Homo sapiens ST3GAL6, Type 2 lactosamine alpha-2,3-sialyltransferase

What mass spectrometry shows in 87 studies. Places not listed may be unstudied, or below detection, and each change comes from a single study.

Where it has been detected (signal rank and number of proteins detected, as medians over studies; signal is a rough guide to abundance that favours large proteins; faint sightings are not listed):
- feces [#200 of 610 (1 study)]
- bronchoalveolar lavage fluid [#460 of 1800 (1 study)]
- IMR-90 cells [#1200 of 7500 (1 study)]
- cerebrospinal fluid [#700 of 1600 (3 studies, 660 to 790)]
- platelets [#1200 of 3300 (6 studies, 810 to 2300)]
- urine [#930 of 1500 (5 studies, 320 to 1500)]
- blood platelets [#1400 of 2600 (4 studies, 860 to 2000)]
- amniotic fluid [#1200 of 1800 (1 study)]
- peripheral blood mononuclear cells [#2400 of 6500 (2 studies, 2200 to 2600)]
- UPMM2 cells [#1700 of 3000 (1 study)]
- UPMM3 cells [#1900 of 3200 (1 study)]
- bone marrow plasma cells [#2600 of 4900 (2 studies, 1300 to 3800)]
- hepatocytes [#2600 of 5100 (1 study)]
- melanoma cells [#3200 of 7400 (1 study)]
- liver [#3200 of 7000 (3 studies, 2900 to 4900)]
- Huh7 cells [#3700 of 9000 (4 studies, 2800 to 4800)]
- carotid atherosclerotic plaque [#2700 of 4400 (1 study)]
- MelJuSo cells [#3300 of 6700 (1 study)]
- stem cell-derived islets [#2900 of 4700 (1 study)]
- left ventricle [#3600 of 6700 (2 studies, 3000 to 4200)]
- primary hepatocytes [#3400 of 5400 (2 studies, 3100 to 3600)]
- ovarian tumor [#3700 of 6400 (1 study)]
- SK-MEL-2 cells [#4500 of 8000 (1 study)]
- aortic endothelial cells [#4800 of 8600 (1 study)]
- SK-MEL-28 cells [#5600 of 11000 (1 study)]
- BE(2)-C cells [#4600 of 7400 (1 study)]
- colorectal tumor [#5600 of 10000 (1 study)]
- iPSC-derived macrophages [#5400 of 9100 (1 study)]
- WM239A cells [#4800 of 7100 (1 study)]
- THP-1 macrophages [#4900 of 7100 (1 study)]
- NCI-H929 cells [#5400 of 8500 (1 study)]
- lentoid bodies [#5500 of 8700 (1 study)]
- THP-1 macrophages (Homo sapiens with Vaccinia virus) [#5000 of 7200 (1 study)]
- kidney endothelial cells [#5500 of 8500 (1 study)]
- brain endothelial cells [#5500 of 8500 (1 study)]
- PC-3 cells [#5700 of 9000 (1 study)]
- trophectoderm-like cells [#5600 of 8600 (1 study)]
- cardiac endothelial cells [#5500 of 8400 (1 study)]
- MDA-MB-231 cells [#5800 of 9400 (1 study)]
- liver endothelial cells [#5800 of 8400 (1 study)]
- iPSC-derived cardiomyocytes [#6700 of 11000 (1 study)]

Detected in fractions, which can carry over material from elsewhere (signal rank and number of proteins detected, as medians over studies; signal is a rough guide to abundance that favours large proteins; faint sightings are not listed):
- blood plasma, depleted of abundant proteins [#440 of 3000 (3 studies, 410 to 1200)]
- urine, extracellular vesicles [#490 of 2700 (3 studies, 410 to 530)]
- blood plasma, extracellular vesicles [#350 of 1400 (4 studies, 210 to 480)]
- myeloma plasma cells, cell surface [#600 of 2000 (1 study)]
- metastatic melanoma tissue, extracellular vesicles [#1600 of 6000 (1 study)]

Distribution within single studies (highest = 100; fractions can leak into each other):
- skin cancer cell lines 100, liver cancer cell lines 62, pleura cancer cell lines 29, kidney cancer cell lines 14
- HCC1569 cells 100, SK-BR-3 cells 69, HCC70 cells 61, BT-549 cells 23, down to MCF7 cells 12
- SUM149PT cells 100, MDA-MB-157 cells 69, HCC1143 cells 54, BT-20 cells 33, down to MCF7 cells 11
- HCC2157 cells 100, MDA-MB-453 cells 72, MDA-MB-231 cells 72, HCC1599 cells 65, down to BT-549 cells 33
- hepatocytes 100, liver sinusoidal endothelial cells 3
- KARPAS-45 cells 100, COG-LL-355h cells 83, CCRF-SB cells 77, A3 cells 34, down to Kasumi-9 cells 8
- Huh7 cells 100, HuH-6 cells 64, HepG2 cells 33, SNU-387 cells 23, down to HLE cells 1
- Huh7 cells 100, Huh-6 cells 64, HepG2 cells 33, SNU-387 cells 23, down to HLE cells 1

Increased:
- cultured human cells; STM METTL3 inhibitor vs DMSO: 1.4x (n=4)
- human HMC3 microglial cells; Torin2 (24 h) vs DMSO: 1.8x (n=3)
- secreted proteins in serum-free conditioned medium of human HS-5 bone marrow stromal cells; LYN knockout vs wild type: quantified only in LYN KO (n=3)
- human IMR90 lung fibroblasts; replicative senescence vs proliferative: 1.5x (n=4)
- induced hepatocytes differentiated from human iPSCs in culture vs human induced pluripotent stem cells; induced hepatocytes vs iPSCs, both control: quantified only in iHep control (n=5)
- H9 human embryonic stem cells differentiating into induced neurons by NGN2 induction; day 1 vs day 0 of neuronal differentiation: 2.8x (n=2)
- H9 human embryonic stem cells differentiating into induced neurons by NGN2 induction; day 2 vs day 0 of neuronal differentiation: 4x (n=2)
- H9 human embryonic stem cells differentiating into induced neurons by NGN2 induction; day 4 vs day 0 of neuronal differentiation: 2.1x (n=2)
- H9 human embryonic stem cells differentiating into induced neurons by NGN2 induction; day 6 vs day 0 of neuronal differentiation: 1.5x (n=2)
- human Ff-I01 iPSCs differentiated into hepatocyte-like cells in 2D culture; day 9 of differentiation vs day 0 iPSCs: 1.5x (n=3)
- human Ff-I01 iPSCs differentiated into hepatocyte-like cells in 2D culture; day 11 of differentiation vs day 0 iPSCs: 4.1x (n=3)
- human Ff-I01 iPSCs differentiated into hepatocyte-like cells in 2D culture; day 13 of differentiation vs day 0 iPSCs: 6.8x (n=3)
- human Ff-I01 iPSCs differentiated into hepatocyte-like cells in 2D culture; day 17 of differentiation vs day 0 iPSCs: 18x (n=2)
- human Ff-I01 iPSCs differentiated into hepatocyte-like cells in 2D culture; day 21 of differentiation vs day 0 iPSCs: 7.6x (n=3)
- human MM.1S multiple myeloma cells; pomalidomide (24 h) vs DMSO: 1.6x (n=2)
- human MM.1S multiple myeloma cells; YKL-06-102 (24 h) vs DMSO: 1.9x (n=2)
- in vitro differentiated human SGBS adipocytes; 10 µM TBBPS vs DMSO (8 days): 1.5x (n=4)
- in vitro differentiated human SGBS adipocytes; 10 µM TCBPS vs DMSO (8 days): 2x (n=4)
- intact dorsal forebrain-enriched telencephalic organoids grown from human H9 embryonic stem cells; day 90 vs day 60: 1.5x (n=3)
- human thymus tissue; type B3 thymoma vs type A thymoma: quantified only in thymoma B3 (n=5)
- urine of adult people; CKD stage 3 vs healthy controls: 2.6x (n=6)
- urine of adult people; CKD stage 5 vs healthy controls: 3.3x (n=6)
- urine of adult people; CKD stage 5 vs CKD stage 1: 2.9x (n=9)

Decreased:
- large extracellular vesicles isolated from blood plasma of healthy adults; 7 days storage vs immediate processing, citrate tube: 5.2x (n=3)
- cultured human brain endothelial cells; interferon gamma vs untreated: 1.9x (n=3)
- human HEK293T cells; miR-34a vs negative control siRNA: 1.4x (n=5)
- human HepG2 cells; PRMT6 knockout vs none, both in JMJD5 knockout cells: 1.6x (n=3)
- human Huh7.5 hepatoma cells transduced with lentivirus; dengue virus 2 infection vs mock, in empty-vector control cells: 2.2x (n=5)
- proliferative early-passage human IMR90 lung fibroblasts; Inflachromene (5 days) vs untreated: 1.8x (n=3)
- H9 human embryonic stem cells differentiating into induced neurons by NGN2 induction; day 12 vs day 0 of neuronal differentiation: 1.4x (n=2)

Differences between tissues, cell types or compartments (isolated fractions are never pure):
- Homo sapiens cerebrospinal fluid; extracellular vesicles vs input CSF: 2.6x higher (n=2, technical repeats)
- Homo sapiens; hepatic stellate cells vs hepatocytes: quantified only in Hepatocytes (n=3)
- Homo sapiens; liver sinusoidal endothelial cells vs hepatocytes: 33x lower (n=3)